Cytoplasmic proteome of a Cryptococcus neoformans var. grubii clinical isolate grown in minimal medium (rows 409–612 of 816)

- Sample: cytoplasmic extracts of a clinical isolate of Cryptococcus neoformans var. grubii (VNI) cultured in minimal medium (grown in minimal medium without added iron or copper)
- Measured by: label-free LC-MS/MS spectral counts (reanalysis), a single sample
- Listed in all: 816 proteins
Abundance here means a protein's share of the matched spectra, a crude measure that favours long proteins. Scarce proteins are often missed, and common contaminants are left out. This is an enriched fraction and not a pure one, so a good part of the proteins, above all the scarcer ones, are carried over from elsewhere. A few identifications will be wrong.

rank	gene	accession	description	amount (%)
409	CNAG_01542	J9VTG4	Taurine catabolism dioxygenase TauD	0.043
410	CNAG_02763	J9VMY0	Phenylalanine--tRNA ligase beta subunit	0.043
411	VAD1	Q58Z64	ATP-dependent RNA helicase VAD1	0.043
412	CNAG_02779	J9VIB9	Nicotinate-nucleotide pyrophosphorylase [carboxylating]	0.043
413	CNAG_03153	J9VUW7	Sec14 cytosolic factor	0.043
414	CNAG_00711	J9VHI2	DUF427 domain-containing protein	0.043
415	CNAG_07965	T2BPA6	NAD binding dehydrogenase	0.043
416	CNAG_06628	J9VNW2	Aldehyde dehydrogenase (NAD )	0.043
417	CNAG_04196	J9VRR4	Actin binding protein	0.043
418	CNAG_05398	J9VZE5	phosphoserine transaminase	0.043
419	CNAG_01081	J9VTM0	NAD-dependent epimerase/dehydratase domain-containing protein	0.043
420	CNAG_05878	J9VNY7	Actin-related protein 2/3 complex subunit	0.043
421	CNAG_02047	J9VMR4	N-acetyltransferase domain-containing protein	0.043
422	CNAG_00315	J9VIQ1	HHE domain-containing protein	0.043
423	CNAG_00848	J9VK61	DUF6987 domain-containing protein	0.043
424	CNAG_02030	J9VVQ4	Glyoxal oxidase	0.043
425	CNAG_07771	J9VRU3	Dipeptidyl-peptidase V	0.043
426	CNAG_00275	J9VEI1	6-phosphogluconate dehydrogenase NADP-binding domain-containing protein	0.043
427	CNAG_00345	J9VIS9	Delta-aminolevulinic acid dehydratase	0.043
428	CNAG_06222	J9W2U5	Large subunit ribosomal protein L32e	0.043
429	CNAG_03974	J9VLM3	NmrA-like domain-containing protein	0.04
430	CNAG_02226	J9VSK0	Peptidase M20 domain-containing protein 2	0.04
431	CNAG_06433	J9VYY9	AMP-binding protein	0.04
432	SOD1	J9VLJ9	Superoxide dismutase [Cu-Zn]	0.04
433	CNAG_02717	J9VHS3	Aryl-alcohol dehydrogenase	0.04
434	CNAG_06908	J9VNI1	pyridoxal 5'-phosphate synthase (glutamine hydrolyzing)	0.04
435	CNAG_00011	J9VHQ6	Cyclase	0.04
436	cyn1	J9VK01	Cyanate hydratase	0.04
437	CNAG_02444	J9VUM6	Protein MEMO1	0.04
438	CNAG_01402	J9VSN6	Actin binding protein	0.04
439	CNAG_00400	J9VEQ6	Secondary thiamine-phosphate synthase enzyme	0.04
440	CNAG_05657	J9VXU1	Cytoplasmic protein	0.04
441	CNAG_05125	J9VRT5	Diphosphomevalonate decarboxylase	0.04
442	CNAG_01274	J9VKU6	Coatomer subunit gamma	0.04
443	CNAG_05556	J9VXK4	60S ribosomal protein L38	0.04
444	CNAG_02858	J9VI09	Adenylosuccinate synthetase	0.04
445	CNAG_06759	J9VI27	Dehydrogenase	0.04
446	CNAG_01400	J9VJU9	Phospho-2-dehydro-3-deoxyheptonate aldolase	0.04
447	CNAG_02366	J9VMK2	4-aminobutyrate aminotransferase	0.04
448	CNAG_03819	J9VNP9	Sterol 24-C-methyltransferase	0.04
449	CNAG_04904	J9VV68	Clathrin heavy chain	0.04
450	CNAG_01470	J9VT93	NADH dehydrogenase (Ubiquinone) flavoprotein 2	0.036
451	CNAG_01740	J9VU34	Septin	0.036
452	CNAG_01854	J9VZG6	Heparinase II/III family protein	0.036
453	CNAG_04738	J9VVR1	Fimbrin	0.036
454	CNAG_03303	J9VVA3	40S ribosomal protein S27	0.036
455	CNAG_02714	J9VQK8	Elongation factor 1-beta	0.036
456	CNAG_01147	J9VL82	Actin-related protein 2/3 complex subunit 4	0.036
457	CNAG_03251	J9VPU1	ADP-ribosylation factor	0.036
458	CNAG_01540	J9W102	Dehydrogenase	0.036
459	CNAG_03861	J9VIW7	Cytochrome c oxidase subunit 6, mitochondrial	0.036
460	CNAG_03315	J9VT08	GTP-binding protein rhoA	0.036
461	CNAG_02196	J9VSM5	Septin	0.036
462	CNAG_05892	J9VP01	Phosphoglycerate mutase	0.036
463	CNAG_02337	J9VLZ5	uracil phosphoribosyltransferase	0.036
464	CNAG_06785	J9VK90	Kynurenine 3-monooxygenase	0.036
465	CNAG_07547	J9VHZ8	Phosphoglycerate mutase	0.036
466	CNAG_00575	J9VH55	Catalase	0.036
467	CNAG_01544	J9VYL9	histidine--tRNA ligase	0.036
468	CNAG_04749	J9W0B9	Ca3427-like PBP 2 domain-containing protein	0.036
469	CNAG_00834	J9VMR5	Phosphatidylserine decarboxylase	0.036
470	CNAG_06782	J9VFA1	Alpha 1,2-mannosyltransferase	0.036
471	CNAG_03940	J9VP43	Elongator complex protein 2	0.036
472	CNAG_05509	J9W404	Imidazoleglycerol-phosphate dehydratase	0.036
473	CNAG_06226	J9W0I3	NADH dehydrogenase (Ubiquinone) 1 alpha subcomplex 5	0.036
474	CNAG_05814	J9VPF2	Small subunit ribosomal protein S10e	0.036
475	COII	Q85SZ4	Cytochrome c oxidase subunit 2	0.033
476	CNAG_06773	J9VG05	Protein transporter SEC24	0.033
477	CNAG_06287	J9VVN8	Glutathione peroxidase	0.033
478	CNAG_06067	J9VY02	CN hydrolase domain-containing protein	0.033
479	CNAG_05792	J9VRS2	Proteasome subunit alpha type	0.033
480	CNAG_07558	J9VN86	CS domain-containing protein	0.033
481	CNAG_00808	J9VK28	Myosin regulatory light chain cdc4	0.033
482	CNAG_06511	J9VZ56	Uncharacterized protein	0.033
483	CNAG_01035	J9VKW0	Proteasome subunit alpha type	0.033
484	CNAG_05694	J9VNH4	Casein kinase II subunit alpha	0.033
485	CNAG_05077	J9VLL9	Glycosyl hydrolase	0.033
486	CNAG_03644	J9VKK8	CAP64 gene product-related	0.033
487	CNAG_00462	J9VJ18	Electron transfer flavoprotein-ubiquinone oxidoreductase	0.033
488	CNAG_00147	J9VI50	Pre-mRNA-processing-splicing factor 8	0.033
489	CNAG_00522	J9VEZ2	C2 domain-containing protein	0.033
490	CNAG_07337	J9VE99	Peptidase S9 prolyl oligopeptidase catalytic domain-containing protein	0.033
491	CNAG_04803	J9VT51	Protein transport protein SEC31	0.033
492	CNAG_02367	J9VLX1	GTP-binding protein ypt3	0.033
493	CNAG_01879	J9W1U6	Carboxypeptidase	0.033
494	CNAG_07571	J9VI21	MHD domain-containing protein	0.033
495	CNAG_05976	J9VP81	Nucleolar protein 58	0.033
496	CNAG_01287	J9VT05	NADH dehydrogenase [ubiquinone] flavoprotein 1, mitochondrial	0.033
497	CNAG_01957	J9VUK6	Proteasome subunit beta	0.033
498	CNAG_05600	J9VXP0	Indigoidine synthase A family protein	0.033
499	CNAG_06439	J9VWP3	D-arabinono-1,4-lactone oxidase	0.03
500	CNAG_02565	J9VIU5	Homoaconitase, mitochondrial	0.03
501	CNAG_05028	J9VJ90	Cysteine synthase 1	0.03
502	CNAG_07510	J9VH51	Squalene synthase	0.03
503	CNAG_07799	J9VIF5	ABC transporter	0.03
504	CNAG_03999	J9VLP1	Cupin 2 conserved barrel domain-containing protein	0.03
505	CNAG_03618	J9VI90	Probable quinone oxidoreductase	0.03
506	CNAG_04236	J9VRU6	Pyridoxal phosphate phosphatase phospho2	0.03
507	CNAG_04441	J9VUR9	Polyadenylate-binding protein	0.03
508	CNAG_05614	J9W1Z9	YbgI/family dinuclear metal center protein	0.03
509	CNAG_06696	J9VP16	Protein phosphatase PP2A regulatory subunit B	0.03
510	CNAG_01824	J9W1P9	Transmembrane protein	0.03
511	CNAG_02817	J9VKC4	GTP-binding protein ypt2	0.03
512	CNAG_04082	J9VGR3	proline--tRNA ligase	0.03
513	CNAG_00821	J9VF52	Large ribosomal subunit protein eL34	0.03
514	CNAG_05218	J9VJT0	Adenylyl cyclase-associated protein	0.03
515	CNAG_02344	J9VUW0	uracil phosphoribosyltransferase	0.03
516	CNAG_01204	J9VQS6	ATP synthase subunit 5, mitochondrial	0.03
517	CNAG_00703	J9VFG4	Large subunit ribosomal protein L31e	0.03
518	CNAG_00721	J9VHJ1	Alpha-1,3-mannosyltransferase	0.03
519	CNAG_01300	J9VK51	40S ribosomal protein S21	0.03
520	CNAG_00874	J9VU45	Multisite-specific tRNA:(Cytosine-C5)-methyltransferase	0.03
521	CNAG_01839	J9VZF4	Peptidyl-prolyl cis-trans isomerase	0.03
522	CNAG_03240	J9VSV0	alpha-1,2-Mannosidase	0.03
523	CNAG_07782	J9VS16	Oxidoreductase	0.03
524	CNAG_01102	J9VR10	Oxidoreductase	0.03
525	CNAG_02843	J9VQ69	RRM domain-containing protein	0.03
526	CNAG_02725	J9VN10	proteasome endopeptidase complex	0.03
527	CNAG_02786	J9VKG7	Dihydropteroate synthase	0.03
528	CNAG_02107	J9VMK0	Protein-vacuolar targeting-related protein	0.026
529	CNAG_01263	J9VQL2	Vacuolar transporter chaperone complex subunit 4	0.026
530	CNAG_00146	J9VE23	5'/3'-nucleotidase SurE	0.026
531	CNAG_01997	J9VXP6	Prephenate dehydrogenase	0.026
532	CNAG_04206	J9VRS0	CENP-V/GFA domain-containing protein	0.026
533	CNAG_00894	J9VP74	F-type H+-transporting ATPase subunit epsilon	0.026
534	CNAG_03735	J9VIJ7	Glycosyl transferase CAP10 domain-containing protein	0.026
535	CNAG_04399	J9VZF5	Pyridoxal phosphate homeostasis protein	0.026
536	CNAG_06501	J9VZ45	1,3-beta-glucanosyltransferase	0.026
537	CNAG_01584	J9VYQ7	Hydrolase	0.026
538	CNAG_02664	J9VHX2	D-lactate dehydrogenase	0.026
539	CNAG_00932	J9VL37	NAD(P)-binding domain-containing protein	0.026
540	CNAG_05770	J9VWK9	proteasome endopeptidase complex	0.026
541	CNAG_01586	J9VWJ8	ATP synthase subunit 4	0.026
542	CNAG_06545	J9VVU6	Pim1 protein RNA transporter 2	0.026
543	CNAG_01598	J9VTM3	Template-activating factor I	0.026
544	CNAG_03944	J9VLJ8	Chaperone regulator	0.026
545	CNAG_00407	J9VLH9	Glyoxal oxidase	0.026
546	CNAG_04011	J9VJC5	Large subunit ribosomal protein L37a	0.026
547	CNAG_01373	J9VMT9	Septin ring protein	0.026
548	CNAG_01669	J9VUD5	Metallo-beta-lactamase	0.026
549	CNAG_00832	J9VFV7	D-lactate dehydrogenase	0.026
550	CNAG_00648	J9VEL1	Esterase/lipase	0.026
551	CNAG_02692	J9VN36	Nitroreductase	0.026
552	CNAG_02818	J9VQB8	Aminomethyltransferase	0.026
553	CNAG_03592	J9VW12	Phosphomethylpyrimidine kinase	0.026
554	CNAG_06353	J9VYS1	tRNA pseudouridine(38-40) synthase	0.026
555	CNAG_02094	J9VSX9	Arp2/3 complex 34 kDa subunit	0.026
556	CNAG_03638	J9VIA8	Heterokaryon incompatibility protein HET-C	0.026
557	CNAG_03967	J9VGG0	F-actin capping protein	0.026
558	GLC3	J9VGQ7	1,4-alpha-glucan-branching enzyme	0.026
559	CNAG_06813	J9VMI9	Glycosyl transferase CAP10 domain-containing protein	0.026
560	CNAG_00308	J9VDT7	Gly-X carboxypeptidase	0.026
561	CNAG_00710	J9VMC2	Glutamine synthetase	0.023
562	CNAG_00311	J9VLA1	3-hydroxyisobutyryl-CoA hydrolase	0.023
563	CNAG_05753	J9VRN8	N-acetyl-gamma-glutamyl-phosphate reductase	0.023
564	CNAG_04737	J9VSR9	Sulfatase-modifying factor enzyme domain-containing protein	0.023
565	MRI1	J9VTX2	Methylthioribose-1-phosphate isomerase	0.023
566	CNAG_04219	J9VU85	Lactoylglutathione lyase	0.023
567	CNAG_06016	J9VXW1	Alpha-1,3-mannosyltransferase	0.023
568	CNAG_07914	J9W0H1	Protein phosphatase 2 (Formerly 2A), regulatory subunit A	0.023
569	CNAG_07347	J9VL88	Heat shock protein	0.023
570	CNAG_02473	J9VLK3	Endoplasmic reticulum protein	0.023
571	CNAG_06905	J9VL36	Cytoplasmic protein	0.023
572	CNAG_00524	J9VLS8	Acetyl-CoA acyltransferase 2	0.023
573	CNAG_07629	J9VMD9	Endopolyphosphatase	0.023
574	CNAG_02814	J9VMS4	Glycerol-3-phosphate dehydrogenase	0.023
575	CNAG_02327	J9VQ25	Xaa-Pro dipeptidase	0.023
576	CNAG_00978	J9VRC3	NADH dehydrogenase (Ubiquinone) 1 alpha subcomplex 9	0.023
577	CNAG_07862	J9VYC0	fumarate reductase (NADH)	0.023
578	CNAG_05977	J9VPV9	Proteasome activator subunit 4	0.023
579	CNAG_01161	J9VQW3	Uncharacterized protein	0.023
580	CNAG_03297	J9VQJ0	Histone acetyltransferase type B subunit 2	0.023
581	CNAG_00933	J9VP34	2',3'-cyclic-nucleotide 3'-phosphodiesterase	0.023
582	CNAG_07926	J9W0M7	Glycylpeptide N-tetradecanoyltransferase	0.023
583	CNAG_02751	J9VKJ7	Short-chain dehydrogenase	0.023
584	CNAG_00356	J9VGM7	Survival factor 1	0.023
585	CNAG_02153	J9VMF9	Glucose repression regulatory protein TUP1	0.023
586	CNAG_03816	J9VG16	Proteasome subunit beta	0.023
587	CNAG_02994	J9VHM5	AMP-activated protein kinase glycogen-binding domain-containing protein	0.023
588	CNAG_00655	J9VJJ1	Large subunit acidic ribosomal protein P1	0.023
589	CNAG_00734	J9VJS8	dihydroorotase	0.023
590	CNAG_02506	J9VPH4	3,4-dihydroxy-2-butanone 4-phosphate synthase	0.023
591	CNAG_05925	J9VUF2	Septin ring protein	0.023
592	CNAG_03435	J9VVL6	13 kDa ribonucleoprotein-associated protein	0.023
593	CNAG_06600	J9VW35	Vesicular-fusion protein SEC18	0.023
594	CNAG_04840	J9W045	Sm protein B	0.023
595	CDA3	P82476	Chitin deacetylase 3	0.023
596	CNAG_00919	J9VTZ8	Carboxypeptidase	0.023
597	CNAG_06585	J9VVY8	RNA helicase	0.023
598	CNAG_00256	J9VIJ6	Aspartate-semialdehyde dehydrogenase	0.023
599	CNAG_03316	J9VPZ7	Rho GDP-dissociation inhibitor	0.02
600	CNAG_01181	J9VL49	Small subunit ribosomal protein S27Ae	0.02
601	CNAG_00745	J9VMH6	non-specific serine/threonine protein kinase	0.02
602	CNAG_04237	J9VWK2	ABM domain-containing protein	0.02
603	CNAG_05084	J9VP10	Phospholipase A-2-activating protein	0.02
604	CNAG_04151	J9VU20	Oxysterol-binding protein	0.02
605	CNAG_04351	J9VRJ7	methylmalonate-semialdehyde dehydrogenase (CoA acylating)	0.02
606	CNAG_06566	J9VR17	Sugar phosphate phosphatase	0.02
607	CNAG_06669	J9VTN7	Thiamine-binding protein domain-containing protein	0.02
608	CNAG_00684	J9VFE2	Ribulose-phosphate 3-epimerase	0.02
609	CNAG_03937	J9VGD6	Uncharacterized protein	0.02
610	CNAG_02811	J9VHL5	Small subunit ribosomal protein S29	0.02
611	CNAG_06713	J9VI65	cysteine--tRNA ligase	0.02
612	CNAG_03343	J9VQM4	Translin	0.02